Trp-Trp

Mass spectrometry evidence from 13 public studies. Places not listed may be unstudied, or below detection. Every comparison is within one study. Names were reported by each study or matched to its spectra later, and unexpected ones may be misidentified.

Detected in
- feces (Mus musculus)	5 studies
- onion (Allium cepa)	1 study
- cultured cells (Alternaria sp.)	1 study
- cultured cells (Amycolatopsis japonicum)	1 study
- cultured cells (Burkholderia sp.)	1 study
- plant tissue (Glycine max)	1 study
- tomato (Solanum lycopersicum)	1 study
- feces (microbial community with Panthera pardus)	1 study
- small intestine lumen (microbial community with Homo sapiens)	1 study

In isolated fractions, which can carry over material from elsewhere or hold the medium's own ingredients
- cultured cells, culture medium (Synechocystis sp.)	1 study
- cultured cells, culture medium (Trichormus variabilis)	1 study